tetratricopeptide repeat-containing protein (TGGT1_294898), Toxoplasma gondii

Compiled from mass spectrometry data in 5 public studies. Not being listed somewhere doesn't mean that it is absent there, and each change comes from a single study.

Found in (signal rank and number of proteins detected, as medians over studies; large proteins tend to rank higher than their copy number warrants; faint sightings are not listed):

• tachyzoites; rank 440 of 4400 (3 studies, 370 to 440)
• cultured cells; rank 410 of 2600 (1 study)

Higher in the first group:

• cultured human cells | Toxoplasma gondii infection vs uninfected | quantified only in infected (n=6)